## Sec61β-associated proteins from human HEK293 cells under ER stress

Sec61β is a tail-anchored subunit of the Sec61 translocon that moves new secretory and membrane proteins into the endoplasmic reticulum. Here HEK293 cells were treated with a drug that induces ER stress, which triggers the unfolded protein response, before Sec61β was pulled down; the bait pull-downs are compared with a control pull-down.

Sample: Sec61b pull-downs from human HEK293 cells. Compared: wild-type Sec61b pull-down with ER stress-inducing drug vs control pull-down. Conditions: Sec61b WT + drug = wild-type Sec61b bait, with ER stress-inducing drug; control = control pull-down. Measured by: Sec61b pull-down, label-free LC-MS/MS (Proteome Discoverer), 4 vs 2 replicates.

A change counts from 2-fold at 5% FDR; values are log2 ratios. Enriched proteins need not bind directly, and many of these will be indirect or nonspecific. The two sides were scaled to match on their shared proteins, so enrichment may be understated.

Of 866 proteins tested, 346 were enriched.

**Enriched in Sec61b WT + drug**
SEC61B (Protein transport protein Sec61 subunit beta): +11.1, 4/4 agree; SAAL1 (Protein SAAL1): +7.7, 4/4 agree; COPG1 (Coatomer subunit gamma-1): +7.3, 4/4 agree; IPO7 (Importin-7): +7.3, 4/4 agree; IPO9 (Importin-9): +6.9, 4/4 agree; TNPO1 (Transportin-1): +6.7, 4/4 agree; GBF1 (Golgi-specific brefeldin A-resistance guanine nucleotide exchange factor 1): +6.6, 4/4 agree; TNPO3 (Transportin-3): +6.1, 4/4 agree; XPO1 (Exportin-1): +5.7, 4/4 agree; SIRT1 (NAD-dependent protein deacetylase sirtuin-1): +5.6, 4/4 agree; TBC1D15 (TBC1 domain family member 15): +5.5, 4/4 agree; CCDC47 (PAT complex subunit CCDC47): +5.4, 4/4 agree; CIAO2B (Cytosolic iron-sulfur assembly component 2B): +5.4, 4/4 agree; VDAC2 (Non-selective voltage-gated ion channel VDAC2): +5.3, 4/4 agree; COPG2 (Coatomer subunit gamma-2): +5.2, 4/4 agree; SEC62 (Translocation protein SEC62): +5.1, 4/4 agree; CIAO1 (Probable cytosolic iron-sulfur protein assembly protein CIAO1): +5.1, 4/4 agree; COPA (Coatomer subunit alpha): +5.1, 4/4 agree; GHITM (Growth hormone-inducible transmembrane protein): +5.0, 4/4 agree; TIMM50 (Mitochondrial import inner membrane translocase subunit TIM50): +5.0, 4/4 agree; TMCO1 (Calcium load-activated calcium channel): +4.9, 4/4 agree.
COPB1 (Coatomer subunit beta): +4.9, 4/4 agree; ANAPC7 (Anaphase-promoting complex subunit 7): +4.8, 4/4 agree; RNH1 (Ribonuclease inhibitor): +4.7, 4/4 agree; PGRMC1 (Membrane-associated progesterone receptor component 1): +4.7, 4/4 agree; MTCH2 (Mitochondrial carrier homolog 2): +4.6, 4/4 agree; SRPRB (Signal recognition particle receptor subunit beta): +4.5, 4/4 agree; HACD3 (Very-long-chain (3R)-3-hydroxyacyl-CoA dehydratase 3): +4.5, 4/4 agree; MTOR (Serine/threonine-protein kinase mTOR): +4.5, 4/4 agree; CDK5RAP3 (CDK5 regulatory subunit-associated protein 3): +4.5, 4/4 agree; RRP1 (Ribosomal RNA processing protein 1 homolog A): +4.4, 4/4 agree; ZW10 (Centromere/kinetochore protein zw10 homolog): +4.4, 4/4 agree; PEX19 (Peroxisomal biogenesis factor 19): +4.4, 4/4 agree; ARCN1 (Coatomer subunit delta): +4.4, 4/4 agree; EIF2B3 (Translation initiation factor eIF2B subunit gamma): +4.3, 4/4 agree; SLC25A11 (Mitochondrial 2-oxoglutarate/malate carrier protein): +4.3, 4/4 agree; EMD (Emerin): +4.3, 4/4 agree; RPN1 (Dolichyl-diphosphooligosaccharide--protein glycosyltransferase subunit 1): +4.2, 4/4 agree; GPRASP2 (G-protein coupled receptor-associated sorting protein 2): +4.0, 4/4 agree; AUP1 (Lipid droplet-regulating VLDL assembly factor AUP1): +4.0, 4/4 agree; ESYT2 (Extended synaptotagmin-2): +4.0, 4/4 agree; PPP1CC (Serine/threonine-protein phosphatase PP1-gamma catalytic subunit): +4.0, 4/4 agree.
HAT1 (Histone acetyltransferase type B catalytic subunit): +4.0, 4/4 agree; ATAD1 (Outer mitochondrial transmembrane helix translocase): +4.0, 4/4 agree; KPNB1 (Importin subunit beta-1): +4.0, 4/4 agree; SLC16A1 (Monocarboxylate transporter 1): +3.9, 4/4 agree; ATP1A1 (Sodium/potassium-transporting ATPase subunit alpha-1): +3.9, 4/4 agree; NDUFA4 (Cytochrome c oxidase subunit NDUFA4): +3.9, 4/4 agree; DNAJC11 (DnaJ homolog subfamily C member 11): +3.9, 4/4 agree; GCN1 (Stalled ribosome sensor GCN1): +3.8, 4/4 agree; ERGIC1 (Endoplasmic reticulum-Golgi intermediate compartment protein 1): +3.8, 4/4 agree; DNAJA2 (DnaJ homolog subfamily A member 2): +3.8, 4/4 agree; PELO (Protein pelota homolog): +3.7, 4/4 agree; PPP6C (Serine/threonine-protein phosphatase 6 catalytic subunit): +3.7, 4/4 agree; EXOC7 (Exocyst complex component 7): +3.7, 4/4 agree; NDUFB10 (NADH dehydrogenase [ubiquinone] 1 beta subcomplex subunit 10): +3.7, 4/4 agree; SSR2 (Translocon-associated protein subunit beta): +3.7, 4/4 agree; DNAJA1 (DnaJ homolog subfamily A member 1): +3.6, 4/4 agree; VPS33A (Vacuolar protein sorting-associated protein 33A): +3.6, 4/4 agree; XPO5 (Exportin-5): +3.6, 4/4 agree; NCAPD2 (Condensin complex subunit 1): +3.6, 4/4 agree; STT3A (Dolichyl-diphosphooligosaccharide--protein glycosyltransferase subunit STT3A): +3.5, 4/4 agree; MAGED2 (Melanoma-associated antigen D2): +3.5, 4/4 agree.
CIP2A (Protein CIP2A): +3.5, 4/4 agree; NUP155 (Nuclear pore complex protein Nup155): +3.5, 4/4 agree; TUBGCP2 (Gamma-tubulin complex component 2): +3.4, 4/4 agree; CSE1L (Exportin-2): +3.4, 4/4 agree; ATP1A3 (Sodium/potassium-transporting ATPase subunit alpha-3): +3.4, 4/4 agree; GNAI1 (Guanine nucleotide-binding protein G(i) subunit alpha-1): +3.4, 4/4 agree; PPP6R3 (Serine/threonine-protein phosphatase 6 regulatory subunit 3): +3.4, 4/4 agree; PPM1G (Protein phosphatase 1G): +3.4, 4/4 agree; OCIAD1 (OCIA domain-containing protein 1): +3.3, 4/4 agree; EXOC5 (Exocyst complex component 5): +3.3, 4/4 agree; RBBP7 (Histone-binding protein RBBP7): +3.3, 4/4 agree; IPO5 (Importin-5): +3.3, 4/4 agree; COPB2 (Coatomer subunit beta'): +3.3, 4/4 agree; AFG3L2 (Mitochondrial inner membrane m-AAA protease component AFG3L2): +3.2, 4/4 agree; CERS6 (Ceramide synthase 6): +3.2, 4/4 agree; EMC2 (ER membrane protein complex subunit 2): +3.2, 4/4 agree; PCYT1A (Choline-phosphate cytidylyltransferase A): +3.2, 4/4 agree; SSR1 (Translocon-associated protein subunit alpha): +3.1, 4/4 agree; CHP1 (Calcineurin B homologous protein 1): +3.1, 4/4 agree; GNB1 (Guanine nucleotide-binding protein G(I)/G(S)/G(T) subunit beta-1): +3.1, 4/4 agree; RANBP1 (Ran-specific GTPase-activating protein): +3.1, 4/4 agree.
SLC25A10 (Mitochondrial dicarboxylate carrier): +3.1, 4/4 agree; CYC1 (Cytochrome c1, heme protein, mitochondrial): +3.1, 4/4 agree; MBOAT7 (Membrane-bound acylglycerophosphatidylinositol O-acyltransferase MBOAT7): +3.1, 4/4 agree; DCAF8 (DDB1- and CUL4-associated factor 8): +3.0, 4/4 agree; KIF5C (Kinesin heavy chain isoform 5C): +3.0, 4/4 agree; COPE (Coatomer subunit epsilon): +3.0, 4/4 agree; HMOX2 (Heme oxygenase 2): +2.9, 4/4 agree; TIMMDC1 (Complex I assembly factor TIMMDC1, mitochondrial): +2.9, 4/4 agree; RDH11 (Retinol dehydrogenase 11): +2.9, 4/4 agree; ATP6V1H (V-type proton ATPase subunit H): +2.9, 4/4 agree; KPNA2 (Importin subunit alpha-1): +2.9, 4/4 agree; GPD2 (Glycerol-3-phosphate dehydrogenase, mitochondrial): +2.8, 4/4 agree; ATP1B3 (Sodium/potassium-transporting ATPase subunit beta-3): +2.8, 4/4 agree; COPZ1 (Coatomer subunit zeta-1): +2.8, 4/4 agree; DPM1 (Dolichol-phosphate mannosyltransferase subunit 1): +2.8, 4/4 agree; DDOST (Dolichyl-diphosphooligosaccharide--protein glycosyltransferase 48 kDa subunit): +2.8, 4/4 agree; SEC61G (Protein transport protein Sec61 subunit gamma): +2.8, 4/4 agree; STOML2 (Stomatin-like protein 2, mitochondrial): +2.8, 4/4 agree; CAPN2 (Calpain-2 catalytic subunit): +2.8, 4/4 agree; SYMPK (Symplekin): +2.7, 4/4 agree; ZNF510 (Zinc finger protein 510): +2.7, 4/4 agree.
CLASP2 (CLIP-associating protein 2): +2.7, 4/4 agree; SCFD1 (Sec1 family domain-containing protein 1): +2.7, 4/4 agree; CDS2 (Phosphatidate cytidylyltransferase 2): +2.7, 4/4 agree; MAPRE2 (Microtubule-associated protein RP/EB family member 2): +2.7, 4/4 agree; HADHB (Trifunctional enzyme subunit beta, mitochondrial): +2.7, 4/4 agree; YME1L1 (ATP-dependent zinc metalloprotease YME1L1): +2.7, 4/4 agree; EIF2B4 (Translation initiation factor eIF2B subunit delta): +2.7, 4/4 agree; HOOK3 (Protein Hook homolog 3): +2.7, 4/4 agree; BZW2 (eIF5-mimic protein 1): +2.7, 4/4 agree; TUBA1C (Tubulin alpha-1C chain): +2.7, 4/4 agree; ATP2A2 (Sarcoplasmic/endoplasmic reticulum calcium ATPase 2): +2.7, 4/4 agree; MT-ATP8 (ATP synthase F(0) complex subunit 8): +2.6, 4/4 agree; OXA1L (Mitochondrial inner membrane protein OXA1L): +2.6, 4/4 agree; TOMM5 (Mitochondrial import receptor subunit TOM5 homolog): +2.6, 4/4 agree; PPFIBP1 (Liprin-beta-1): +2.6, 4/4 agree; RAN (GTP-binding nuclear protein Ran): +2.5, 4/4 agree; SSR4 (Translocon-associated protein subunit delta): +2.5, 4/4 agree; USP7 (Ubiquitin carboxyl-terminal hydrolase 7): +2.5, 4/4 agree; AGK (Acylglycerol kinase, mitochondrial): +2.5, 4/4 agree; AAGAB (Alpha- and gamma-adaptin-binding protein p34): +2.5, 4/4 agree; YWHAQ (14-3-3 protein theta): +2.5, 4/4 agree.
GRB2 (Growth factor receptor-bound protein 2): +2.5, 4/4 agree; VAPA (Vesicle-associated membrane protein-associated protein A): +2.5, 4/4 agree; EXOC8 (Exocyst complex component 8): +2.5, 4/4 agree; DDB1 (DNA damage-binding protein 1): +2.4, 4/4 agree; PREB (Guanine nucleotide-exchange factor SEC12): +2.4, 4/4 agree; VAPB (Vesicle-associated membrane protein-associated protein B/C): +2.4, 4/4 agree; HADHA (Trifunctional enzyme subunit alpha, mitochondrial): +2.4, 4/4 agree; KPNA3 (Importin subunit alpha-4): +2.4, 4/4 agree; VDAC3 (Non-selective voltage-gated ion channel VDAC3): +2.4, 4/4 agree; PDS5A (Sister chromatid cohesion protein PDS5 homolog A): +2.4, 4/4 agree; TOMM40 (Mitochondrial import receptor subunit TOM40 homolog): +2.4, 4/4 agree; PRKDC (DNA-dependent protein kinase catalytic subunit): +2.4, 4/4 agree; FKBP8 (Peptidyl-prolyl cis-trans isomerase FKBP8): +2.4, 4/4 agree; SMC2 (Structural maintenance of chromosomes protein 2): +2.4, 4/4 agree; SRPRA (Signal recognition particle receptor subunit alpha): +2.4, 4/4 agree; PPP3CA (Protein phosphatase 3 catalytic subunit alpha): +2.4, 4/4 agree; RNF5 (E3 ubiquitin-protein ligase RNF5): +2.4, 4/4 agree; SLC25A6 (ADP/ATP translocase 3): +2.3, 4/4 agree; C1QBP (Complement component 1 Q subcomponent-binding protein, mitochondrial): +2.3, 4/4 agree; SLC25A5 (ADP/ATP translocase 2): +2.3, 4/4 agree; SMAP (Small acidic protein): +2.2, 4/4 agree.
TUBB4B (Tubulin beta-4B chain): +2.2, 4/4 agree; BZW1 (eIF5-mimic protein 2): +2.2, 4/4 agree; SLC25A13 (Electrogenic aspartate/glutamate antiporter SLC25A13, mitochondrial): +2.2, 4/4 agree; RPL5 (Large ribosomal subunit protein uL18): +2.2, 4/4 agree; HPCA (Neuron-specific calcium-binding protein hippocalcin): +2.2, 4/4 agree; PDLIM5 (PDZ and LIM domain protein 5): +2.1, 4/4 agree; ATP5PB (ATP synthase peripheral stalk subunit b, mitochondrial): +2.1, 4/4 agree; MAD2L1 (Mitotic spindle assembly checkpoint protein MAD2A): +2.1, 4/4 agree; PUM1 (Pumilio homolog 1): +2.1, 4/4 agree; RPA1 (Replication protein A 70 kDa DNA-binding subunit): +2.0, 4/4 agree; LBR (Delta(14)-sterol reductase LBR): +2.0, 4/4 agree; SLC25A3 (Solute carrier family 25 member 3): +2.0, 4/4 agree; ACAD9 (Complex I assembly factor ACAD9, mitochondrial): +2.0, 4/4 agree; CAND1 (Cullin-associated NEDD8-dissociated protein 1): +2.0, 4/4 agree; NAP1L4 (Nucleosome assembly protein 1-like 4): +2.0, 4/4 agree; ERLIN1 (Erlin-1): +2.0, 4/4 agree; DNAJA3 (DnaJ homolog subfamily A member 3, mitochondrial): +1.9, 4/4 agree; SLC3A2 (Amino acid transporter heavy chain SLC3A2): +1.9, 4/4 agree; RFC2 (Replication factor C subunit 2): +1.9, 4/4 agree; CKAP4 (Cytoskeleton-associated protein 4): +1.9, 4/4 agree; MSI1 (RNA-binding protein Musashi homolog 1): +1.9, 4/4 agree.
PDXDC1 (Pyridoxal-dependent decarboxylase domain-containing protein 1): +1.9, 4/4 agree; RPN2 (Dolichyl-diphosphooligosaccharide--protein glycosyltransferase subunit 2): +1.9, 4/4 agree; TOMM22 (Mitochondrial import receptor subunit TOM22 homolog): +1.9, 4/4 agree; VAC14 (Protein VAC14 homolog): +1.9, 4/4 agree; SLC25A1 (Tricarboxylate transport protein, mitochondrial): +1.9, 4/4 agree; FAF2 (FAS-associated factor 2): +1.8, 4/4 agree; TMPO (Lamina-associated polypeptide 2, isoforms beta/gamma): +1.8, 4/4 agree; TFIP11 (Tuftelin-interacting protein 11): +1.8, 4/4 agree; NAP1L1 (Nucleosome assembly protein 1-like 1): +1.8, 4/4 agree; ATP5MG (ATP synthase F(0) complex subunit g, mitochondrial): +1.8, 4/4 agree; RPA3 (Replication protein A 14 kDa subunit): +1.8, 4/4 agree; TECR (Very-long-chain enoyl-CoA reductase): +1.8, 4/4 agree; TUBA1B (Tubulin alpha-1B chain): +1.7, 4/4 agree; PTPN1 (Tyrosine-protein phosphatase non-receptor type 1): +1.7, 4/4 agree; CDK5 (Cyclin-dependent kinase 5): +1.7, 4/4 agree; SLC7A5 (Large neutral amino acids transporter small subunit 1): +1.7, 4/4 agree; TIMM23 (Mitochondrial import inner membrane translocase subunit Tim23): +1.7, 4/4 agree; B2M (Beta-2-microglobulin): +1.7, 4/4 agree; NCAPG (Condensin complex subunit 3): +1.7, 4/4 agree; PFN2 (Profilin-2): +1.7, 4/4 agree; SMC4 (Structural maintenance of chromosomes protein 4): +1.6, 4/4 agree.
CHCHD3 (MICOS complex subunit MIC19): +1.6, 4/4 agree; VPS28 (Vacuolar protein sorting-associated protein 28 homolog): +1.6, 4/4 agree; LIN7A (Protein lin-7 homolog A): +1.6, 4/4 agree; LARS1 (Leucine--tRNA ligase, cytoplasmic): +1.6, 4/4 agree; TIPRL (TIP41-like protein): +1.6, 4/4 agree; OBI1 (ORC ubiquitin ligase 1): +1.6, 4/4 agree; HSD17B12 (Very-long-chain 3-oxoacyl-CoA reductase): +1.6, 4/4 agree; CBX5 (Chromobox protein homolog 5): +1.5, 4/4 agree; ATP5F1C (ATP synthase F(1) complex subunit gamma, mitochondrial): +1.5, 4/4 agree; SLC25A4 (ADP/ATP translocase 1): +1.5, 4/4 agree; BANF1 (Barrier-to-autointegration factor): +1.4, 4/4 agree; WAPL (Wings apart-like protein homolog): +1.4, 4/4 agree; COPS4 (COP9 signalosome complex subunit 4): +1.4, 4/4 agree; NDUFA10 (NADH dehydrogenase [ubiquinone] 1 alpha subcomplex subunit 10, mitochondrial): +1.4, 4/4 agree; NOM1 (Nucleolar MIF4G domain-containing protein 1): +1.4, 4/4 agree; NCAPH (Condensin complex subunit 2): +1.4, 4/4 agree; SEC22B (Vesicle-trafficking protein SEC22b): +1.4, 4/4 agree; RAB3GAP1 (Rab3 GTPase-activating protein catalytic subunit): +1.3, 4/4 agree; PPP2R2A (Serine/threonine-protein phosphatase 2A 55 kDa regulatory subunit B alpha isoform): +1.3, 4/4 agree; PRKAR1A (cAMP-dependent protein kinase type I-alpha regulatory subunit): +1.3, 4/4 agree; PPP2R1A (Serine/threonine-protein phosphatase 2A 65 kDa regulatory subunit A alpha isoform): +1.3, 4/4 agree.
TUBB (Tubulin beta chain): +1.3, 4/4 agree; THOC3 (THO complex subunit 3): +1.3, 4/4 agree; DNAJB11 (DnaJ homolog subfamily B member 11): +1.3, 4/4 agree; COPS3 (COP9 signalosome complex subunit 3): +1.3, 4/4 agree; COPS2 (COP9 signalosome complex subunit 2): +1.2, 4/4 agree; ATP5PD (ATP synthase peripheral stalk subunit d, mitochondrial): +1.2, 4/4 agree; CNP (2',3'-cyclic-nucleotide 3'-phosphodiesterase): +1.2, 4/4 agree; ATAD3A (ATPase family AAA domain-containing protein 3A): +1.2, 4/4 agree; KPNA1 (Importin subunit alpha-5): +1.2, 4/4 agree; IMMT (MICOS complex subunit MIC60): +1.2, 4/4 agree; ATP5F1A (ATP synthase F(1) complex subunit alpha, mitochondrial): +1.2, 4/4 agree; ASPH (Aspartyl/asparaginyl beta-hydroxylase): +1.2, 4/4 agree; RPA2 (Replication protein A 32 kDa subunit): +1.2, 4/4 agree; RAB13 (Ras-related protein Rab-13): +1.2, 4/4 agree; MTREX (Exosome RNA helicase MTR4): +1.2, 4/4 agree; SDHA (Succinate dehydrogenase [ubiquinone] flavoprotein subunit, mitochondrial): +1.2, 4/4 agree; DYNLL1 (Dynein light chain 1, cytoplasmic): +1.2, 4/4 agree; SUPT16H (FACT complex subunit SPT16): +1.2, 4/4 agree; SLIRP (SRA stem-loop-interacting RNA-binding protein, mitochondrial): +1.2, 4/4 agree; VDAC1 (Non-selective voltage-gated ion channel VDAC1): +1.1, 4/4 agree; PSMC2 (26S proteasome regulatory subunit 7): +1.1, 4/4 agree.
AIFM1 (Apoptosis-inducing factor 1, mitochondrial): +1.1, 4/4 agree; SCYL1 (N-terminal kinase-like protein): +1.1, 4/4 agree; UMPS (Uridine 5'-monophosphate synthase): +1.1, 4/4 agree; KIF5B (Kinesin-1 heavy chain): +1.1, 4/4 agree; RAP1A (Ras-related protein Rap-1A): +1.1, 4/4 agree; STRAP (Serine-threonine kinase receptor-associated protein): +1.1, 4/4 agree; ATP5PF (ATP synthase peripheral stalk subunit F6, mitochondrial): +1.1, 4/4 agree; ATP5PO (ATP synthase peripheral stalk subunit OSCP, mitochondrial): +1.1, 4/4 agree; ATP5F1B (ATP synthase F(1) complex subunit beta, mitochondrial): +1.0, 4/4 agree; RAB5C (Ras-related protein Rab-5C): +1.0, 4/4 agree.

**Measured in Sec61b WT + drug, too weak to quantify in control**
IPO4 (Importin-4): 4/4 replicates; SEC61A1 (Protein transport protein Sec61 subunit alpha isoform 1): 4/4 replicates; FANCD2 (Fanconi anemia group D2 protein): 4/4 replicates; AK6 (Adenylate kinase isoenzyme 6): 4/4 replicates; TNPO2 (Transportin-2): 4/4 replicates; ARFGAP1 (ADP-ribosylation factor GTPase-activating protein 1): 4/4 replicates; IPO8 (Importin-8): 4/4 replicates; GK (Glycerol kinase): 4/4 replicates; TTF2 (Transcription termination factor 2): 4/4 replicates; ARMCX3 (Armadillo repeat-containing X-linked protein 3): 4/4 replicates; MTX2 (Metaxin-2): 4/4 replicates; PGRMC2 (Membrane-associated progesterone receptor component 2): 4/4 replicates; GLMN (Glomulin): 4/4 replicates; RABL3 (Rab-like protein 3): 4/4 replicates; IPO11 (Importin-11): 4/4 replicates; SPTLC1 (Serine palmitoyltransferase 1): 4/4 replicates; MTX1 (Metaxin-1): 4/4 replicates; QKI (KH domain-containing RNA-binding protein QKI): 4/4 replicates; COG6 (Conserved oligomeric Golgi complex subunit 6): 4/4 replicates; COG5 (Conserved oligomeric Golgi complex subunit 5): 4/4 replicates; UBE2Q1 (Ubiquitin-conjugating enzyme E2 Q1): 4/4 replicates; ECD (Protein ecdysoneless homolog): 4/4 replicates; ABCD3 (ATP-binding cassette sub-family D member 3): 4/4 replicates; MON2 (Protein MON2 homolog): 4/4 replicates; XPO4 (Exportin-4): 4/4 replicates; SLC1A5 (Neutral amino acid transporter B(0)): 4/4 replicates; COG4 (Conserved oligomeric Golgi complex subunit 4): 4/4 replicates; DDX20 (Probable ATP-dependent RNA helicase DDX20): 4/4 replicates; PJA2 (E3 ubiquitin-protein ligase Praja-2): 4/4 replicates.
VPS18 (Vacuolar protein sorting-associated protein 18 homolog): 4/4 replicates; PPP6R1 (Serine/threonine-protein phosphatase 6 regulatory subunit 1): 4/4 replicates; UFSP2 (Ufm1-specific protease 2): 4/4 replicates; CAND2 (Cullin-associated NEDD8-dissociated protein 2): 4/4 replicates; FAR1 (Fatty acyl-CoA reductase 1): 4/4 replicates; YIPF5 (Protein YIPF5): 4/4 replicates; ARIH1 (E3 ubiquitin-protein ligase ARIH1): 4/4 replicates; ACBD3 (Golgi resident protein GCP60): 4/4 replicates; RMDN3 (Regulator of microtubule dynamics protein 3): 4/4 replicates; CDC27 (Cell division cycle protein 27 homolog): 4/4 replicates; DDHD2 (Triacylglycerol hydrolase DDHD2): 4/4 replicates; XPO7 (Exportin-7): 4/4 replicates; SPTLC2 (Serine palmitoyltransferase 2): 4/4 replicates; MMS19 (MMS19 nucleotide excision repair protein homolog): 4/4 replicates; NUP85 (Nuclear pore complex protein Nup85): 4/4 replicates; ARFGEF2 (Brefeldin A-inhibited guanine nucleotide-exchange protein 2): 4/4 replicates; ARFGEF1 (Brefeldin A-inhibited guanine nucleotide-exchange protein 1): 4/4 replicates; TBC1D9B (TBC1 domain family member 9B): 4/4 replicates; SLC38A1 (Sodium-coupled neutral amino acid symporter 1): 4/4 replicates; EXOC6 (Exocyst complex component 6): 4/4 replicates; BTAF1 (TATA-binding protein-associated factor 172): 4/4 replicates; GNAI3 (Guanine nucleotide-binding protein G(i) subunit alpha-3): 4/4 replicates; GRWD1 (Glutamate-rich WD repeat-containing protein 1): 4/4 replicates; ERGIC3 (Endoplasmic reticulum-Golgi intermediate compartment protein 3): 4/4 replicates; COG2 (Conserved oligomeric Golgi complex subunit 2): 4/4 replicates; RABGAP1 (Rab GTPase-activating protein 1): 4/4 replicates; SSNA1 (Microtubule nucleation factor SSNA1): 4/4 replicates; NBAS (NBAS subunit of NRZ tethering complex): 4/4 replicates; USE1 (Vesicle transport protein USE1): 4/4 replicates.
GPX8 (Probable glutathione peroxidase 8): 4/4 replicates; HAX1 (HCLS1-associated protein X-1): 4/4 replicates; LTN1 (E3 ubiquitin-protein ligase listerin): 4/4 replicates; RANBP2 (E3 SUMO-protein ligase RanBP2): 4/4 replicates; COG3 (Conserved oligomeric Golgi complex subunit 3): 4/4 replicates; TCF25 (Ribosome quality control complex subunit TCF25): 4/4 replicates; RADIL (Ras-associating and dilute domain-containing protein): 4/4 replicates; HEATR6 (HEAT repeat-containing protein 6): 4/4 replicates; IPO13 (Importin-13): 4/4 replicates; THADA (tRNA (32-2'-O)-methyltransferase regulator THADA): 4/4 replicates; HLA-B (HLA class I histocompatibility antigen, B alpha chain): 4/4 replicates; DGKE (Diacylglycerol kinase epsilon): 4/4 replicates; CWC22 (Pre-mRNA-splicing factor CWC22 homolog): 4/4 replicates; CLPTM1 (Putative lipid scramblase CLPTM1): 4/4 replicates; EVI5 (Ecotropic viral integration site 5 protein homolog): 4/4 replicates; GNG10 (Guanine nucleotide-binding protein G(I)/G(S)/G(O) subunit gamma-10): 4/4 replicates; STX18 (Syntaxin-18): 4/4 replicates; SFXN4 (Sideroflexin-4): 4/4 replicates; TUBB4A (Tubulin beta-4A chain): 4/4 replicates; UBE2G2 (Ubiquitin-conjugating enzyme E2 G2): 4/4 replicates; MTHFR (Methylenetetrahydrofolate reductase (NADPH)): 4/4 replicates; SLC25A22 (Mitochondrial glutamate carrier 1): 4/4 replicates; PNKD (Probable thioesterase PNKD): 4/4 replicates; CLSTN1 (Calsyntenin-1): 4/4 replicates; ZFPL1 (Zinc finger protein-like 1): 4/4 replicates; COG1 (Conserved oligomeric Golgi complex subunit 1): 4/4 replicates; DYNLL2 (Dynein light chain 2, cytoplasmic): 4/4 replicates; GNPAT (Dihydroxyacetone phosphate acyltransferase): 4/4 replicates; MCU (Calcium uniporter protein, mitochondrial): 4/4 replicates.
NUP205 (Nuclear pore complex protein Nup205): 4/4 replicates; GPC4 (Glypican-4): 4/4 replicates; HEATR1 (HEAT repeat-containing protein 1): 4/4 replicates; TIMM21 (Mitochondrial import inner membrane translocase subunit Tim21): 4/4 replicates; ABCB7 (Iron-sulfur clusters transporter ABCB7, mitochondrial): 4/4 replicates; CD59 (CD59 glycoprotein): 4/4 replicates; ATP5F1EP2 (ATP synthase subunit epsilon-like protein, mitochondrial): 4/4 replicates; CLASP1 (CLIP-associating protein 1): 4/4 replicates; RDH14 (Retinol dehydrogenase 14): 4/4 replicates; TMED1 (Transmembrane emp24 domain-containing protein 1): 4/4 replicates; TMEM43 (Transmembrane protein 43): 4/4 replicates; TM9SF2 (Transmembrane 9 superfamily member 2): 4/4 replicates; CLCC1 (Chloride channel CLIC-like protein 1): 4/4 replicates; CDC16 (Cell division cycle protein 16 homolog): 4/4 replicates; DYNC2H1 (Cytoplasmic dynein 2 heavy chain 1): 4/4 replicates; TEX264 (Testis-expressed protein 264): 4/4 replicates; UBE4A (Ubiquitin conjugation factor E4 A): 4/4 replicates; SCAMP4 (Secretory carrier-associated membrane protein 4): 4/4 replicates.

Translocon and ER targeting components are prominent: SEC61A1 is detected only with the bait, and SEC62, SSR1, SRPRB, CCDC47 and TMCO1 are strongly enriched. COPI coat proteins and GBF1 are also enriched, together with many nuclear transport receptors, a class that frequently co-purifies with hydrophobic baits. The identity of the stress-inducing drug is not given.